Title: UPF0606 protein KIAA1549 (KIAA1549) in Homo sapiens [Q9HCM3]

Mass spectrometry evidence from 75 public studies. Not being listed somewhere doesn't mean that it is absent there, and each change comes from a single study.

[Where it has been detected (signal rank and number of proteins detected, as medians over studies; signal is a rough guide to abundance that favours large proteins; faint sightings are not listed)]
• iPSC-derived cortical neurons — no. 1800 of 4600 (1 study)
• cortical organoids — no. 2300 of 6100 (1 study)
• premotor cortex — no. 1900 of 3700 (1 study)
• prefrontal cortex — no. 2900 of 8500 (1 study)
• white matter — no. 2400 of 4700 (2 studies, 1600 to 3200)
• induced neurons — no. 3400 of 8100 (2 studies, 3400 to 3500)
• iPSC-derived neural cells — no. 3500 of 8300 (1 study)
• CA1 region of hippocampus — no. 2900 of 5300 (1 study)
• hippocampal graft (Homo sapiens with Mus musculus) — no. 3500 of 7600 (1 study)
• NB1 cells — no. 3800 of 8300 (2 studies, 2400 to 5100)
• temporal cortex — no. 2900 of 4800 (2 studies, 2100 to 3700)
• cerebral cortex — no. 3200 of 5600 (3 studies, 3100 to 3200)
• perirhinal cortex — no. 3100 of 4900 (1 study)
• hippocampus — no. 3200 of 5000 (2 studies, 3100 to 3300)
• entorhinal cortex — no. 3200 of 4800 (1 study)
• BE(2)-C cells — no. 4100 of 7400 (1 study)
• SH-SY5Y cells — no. 4100 of 7500 (7 studies, 600 to 6500)
• Mast97 cells — no. 4600 of 8700 (1 study)
• cerebral organoids — no. 4500 of 7700 (2 studies, 3900 to 5000)
• iPSC-derived neurons — no. 4200 of 6900 (3 studies, 940 to 4400)
• MAST109 cells — no. 5100 of 8700 (1 study)
• HEK293T cells — no. 5100 of 8600 (3 studies, 4100 to 6800)
• iPSC-derived retinal pigment epithelium — no. 4800 of 7600 (1 study)
• NCI-H2030 cells — no. 4900 of 7900 (1 study)
• iPSC-derived dopaminergic neurons — no. 5200 of 8800 (1 study)
• Flp-In T-REx 293 cells — no. 5300 of 8300 (1 study)
• KCNR cells — no. 5500 of 8700 (1 study)
• IMR-90 cells — no. 5600 of 8800 (1 study)
• HEK293 cells — no. 5700 of 8800 (2 studies, 5300 to 6000)
• TT cells — no. 5400 of 8100 (1 study)
• medulloblastoma — no. 5600 of 8200 (1 study)
• medulloblastoma tumor — no. 5700 of 8300 (1 study)
• iPSC-derived cardiomyocytes — no. 7000 of 11000 (1 study)
• D283 Med cells — no. 6600 of 9600 (1 study)

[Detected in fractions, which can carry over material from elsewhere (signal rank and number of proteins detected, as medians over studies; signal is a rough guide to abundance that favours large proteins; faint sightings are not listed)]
• SH-SY5Y cells, mitochondria — no. 720 of 3000 (1 study)
• SH-SY5Y cells, plasma membrane — no. 960 of 4600 (1 study)
• neuroblastoma xenograft, plasma membrane — no. 1400 of 4500 (1 study)
• A549 cells, early endosomes (Homo sapiens with Influenza A virus) — no. 2200 of 7400 (1 study)

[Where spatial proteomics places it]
• plasma membrane — iNeurons

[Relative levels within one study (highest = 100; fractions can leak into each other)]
• BT-549 cells 100, HCC1187 cells 95, HCC1954 cells 62, HCC1569 cells 51, down to LCC2 cells 41
• HCC1419 cells 100, MDA-MB-157 cells 79, SUM149PT cells 78, CAL-51 cells 75, down to BT-20 cells 54
• BT-549 cells 100, HCC1599 cells 64, MDA-MB-453 cells 54, HCC2157 cells 51, down to MDA-MB-468 cells 41
• NALM-16 cells 100, ALL-SIL cells 66, MOLT-14 cells 64, 697 cells 53, down to KOPN-8 cells 13
• SK-N-AS cells 100, HEK293T cells 41, Jurkat cells 5, CAL-33 cells 4
• fractions of neural stem cells: nucleus 100, whole 53, cytosol 38

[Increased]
• 14 days of differentiation (PBS) vs undifferentiated, in human neural stem cells differentiated in culture for 14 days vs human neural stem cells in culture: 2x (n=3)
• embryoid bodies vs iPSCs, in embryoid bodies differentiated from human hi12 iPSCs vs human hi12 induced pluripotent stem cells: 1.7x (n=3)
• embryoid body differentiation vs undifferentiated stem cells, in embryoid bodies differentiated from human H9 embryonic stem cells vs human H9 embryonic stem cells: 1.4x (n=3)
• embryoid body differentiation vs undifferentiated stem cells, in embryoid bodies differentiated from human HS980 embryonic stem cells vs human HS980 embryonic stem cells: 1.4x (n=3)
• LYSET knockout vs wild type, in lysosomes purified from human HEK293T cells: 10x (n=3)
• Ngn2-induced neurons (18 days) vs hiPSCs, in human hiPSC-derived Ngn2-induced neurons vs human hiPSCs: 10x (n=2)
• day 4 vs day 0 of neuronal differentiation, in H9 human embryonic stem cells differentiating into induced neurons by NGN2 induction: 1.5x (n=2)
• day 6 vs day 0 of neuronal differentiation, in H9 human embryonic stem cells differentiating into induced neurons by NGN2 induction: 2.1x (n=2)
• day 8 vs day 0 of neuronal differentiation, in H9 human embryonic stem cells differentiating into induced neurons by NGN2 induction: 2.5x (n=2)
• day 10 vs day 0 of neuronal differentiation, in H9 human embryonic stem cells differentiating into induced neurons by NGN2 induction: 2.6x (n=2)
• day 12 vs day 0 of neuronal differentiation, in H9 human embryonic stem cells differentiating into induced neurons by NGN2 induction: 2.8x (n=2)
• day 14 of neuronal induction vs undifferentiated iPSCs, in human iPSC-derived cells carrying doxycycline-inducible NGN2, cultured feeder-free: 2.3x (n=3)
• iPSC 201B7 vs parental dermal fibroblasts, in human induced pluripotent stem cells 201B7 vs human dermal fibroblasts HDF1388 in culture: 1.8x (n=3)
• JC polyomavirus infection (day 21) vs mock infection, in small extracellular vesicles from the supernatant of human iPSC-derived astrocytes: 1.7x (n=4)
• day 7 of neuronal differentiation vs undifferentiated iPSCs, in human KOLF2.1J iPSCs differentiated into neurons in culture: 5.8x (n=5)
• day 10 of neuronal differentiation vs undifferentiated iPSCs, in human KOLF2.1J iPSCs differentiated into neurons in culture: 7.5x (n=5)
• day 14 of neuronal differentiation vs undifferentiated iPSCs, in human KOLF2.1J iPSCs differentiated into neurons in culture: 8.5x (n=5)
• day 21 of neuronal differentiation vs undifferentiated iPSCs, in human KOLF2.1J iPSCs differentiated into neurons in culture: 9.3x (n=5)
• day 28 of neuronal differentiation vs undifferentiated iPSCs, in human KOLF2.1J iPSCs differentiated into neurons in culture: 8x (n=5)
• day 9 of differentiation vs day 0 iPSCs, in human Ff-I01 iPSCs differentiated into hepatocyte-like cells in 2D culture: 1.8x (n=3)
• large cell neuroendocrine carcinoma vs adenocarcinoma, in early-stage non-small cell lung cancer tumours: 1.6x (n=10)
• ALKAL2 with lorlatinib vs ALKAL2 alone, 24 h, in human NB1 neuroblastoma cells: 1.4x (n=2)
• EZH2 inhibitor vs DMSO, in human OCI-Ly18 diffuse large B cell lymphoma cells: 2.1x (n=4)
• EZH2 inhibitor vs DMSO, in human OCI-Ly8 diffuse large B cell lymphoma cells: 3.3x (n=4)
• DOT1L inhibitor plus EZH2 inhibitor vs DMSO, in human OCI-Ly8 diffuse large B cell lymphoma cells: quantified only in Combination (n=4)
• day 18 vs day 0 of neuronal induction, 2D culture, in human ReNcell neural stem cells differentiated into neurons: 1.4x (n=2)
• differentiated vs undifferentiated, wild type, in human SH-SY5Y neuroblastoma cells: 2.1x (n=3)
• EZH2 inhibitor vs DMSO, in human SU-DHL-6 diffuse large B cell lymphoma cells: 2x (n=4)
• DOT1L inhibitor plus EZH2 inhibitor vs DMSO, in human SU-DHL-6 diffuse large B cell lymphoma cells: 1.6x (n=4)

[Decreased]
• chronic heat stress 39 °C for 1 day vs 37 °C, wild type, in human HEK293T cells: 2x (n=3)
• MARCHF6 knockout vs non-targeting control, in human HEK293T cells: 1.5x (n=3)
• Torin2 (24 h) vs DMSO, in human HMC3 microglial cells: 1.9x (n=3)
• TNFα and IL-1β stimulation (14 days) vs unstimulated, in small extracellular vesicles from the supernatant of human iPSC-derived astrocytes: quantified only in resting D14 (n=5)
• CL1-5 cell line vs CL1-0 cell line, in membrane proteins from human lung adenocarcinoma cell lines: quantified only in CL1-0 (n=3)
• ALKAL2 (24 h) vs untreated, in human NB1 neuroblastoma cells: 1.5x (n=2)

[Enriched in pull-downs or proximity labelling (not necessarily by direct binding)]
• biotin vs no biotin in MyrPalm-BirA* cells, in streptavidin pull-downs from sucrose-gradient fractions of human cells expressing MyrPalm-BirA*: quantified only in MyrPalm plus biotin (n=3)
• MyrPalm-BirA* with biotin vs non-targeted BirA*, in streptavidin pull-downs from sucrose-gradient fractions of human cells expressing MyrPalm-BirA* vs streptavidin pull-downs from sucrose-gradient fractions of human cells expressing BirA*: quantified only in MyrPalm plus biotin (n=2)
• biotinylated glycoproteins vs non-biotinylated background, parental cells, in cell surface of human 293T cells: 49x (n=4)
• miniTurbo-CSNK1G1 (30 min biotin) vs miniTurbo-V5 alone (60 min biotin), in streptavidin pull-downs from human HEK293T cells: quantified only in CK1γ1 bait (n=3)
• miniTurbo-CSNK1G2 (30 min biotin) vs miniTurbo-V5 alone (60 min biotin), in streptavidin pull-downs from human HEK293T cells: quantified only in CK1γ2 bait (n=3)
• miniTurbo-CSNK1G3 (30 min biotin) vs miniTurbo-V5 alone (60 min biotin), in streptavidin pull-downs from human HEK293T cells: quantified only in CK1γ3 bait (n=3)
• PRICKLE3 miniTurboID vs miniTurboID alone, in streptavidin pull-downs of biotinylated proteins from human HEK293 T-REx cells expressing miniTurboID-V5: quantified only in PRICKLE3 bait (n=5)
• StcE E447D pull-down vs unenriched lysate, in StcE E447D mucin pull-downs from human OVCAR-3 ovarian cancer cell lysate vs human OVCAR-3 ovarian cancer cell lysate: 98x (n=3)
• endocytosed biotinylated capture vs control capture, hypoxia, in streptavidin pull-downs from patient-derived glioblastoma culture U3017MG: quantified only in Endocytosed hypoxia (n=3)

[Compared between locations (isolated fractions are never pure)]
• late vs early endosomes, infected without amphotericin B, in Homo sapiens A549 cells: 2x lower (n=3)
• isolated cerebral vessels vs bulk cortical tissue, in cortical brain tissue of healthy adult humans: 5.9x lower (n=4)
• MoVes vs small EVs, in extracellular vesicles from human MDA-MB-231 breast cancer cells: 1.5x higher (n=3)
• nucleus vs whole cell input, in human neural stem cells: 1.8x higher (n=4)
• nucleus vs cytosol, in human neural stem cells: 2.6x higher (n=4)

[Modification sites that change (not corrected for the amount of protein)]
• S1349 phosphorylation (Q9HCM3): 30 min anti-IgM stimulation vs unstimulated, both with DMSO solvent, in human BL-2 Burkitt lymphoma cells: 1.6x higher (n=2)
• S1349 phosphorylation (Q9HCM3): vvDD-IL2 vaccinia virus infection vs mock, in human PANC-1 pancreatic carcinoma cells: 1.4x higher (n=4)
• S1914 phosphorylation (Q9HCM3): 10% serum (10 min) vs untreated, in human ML-1 cells: 76x lower (n=4)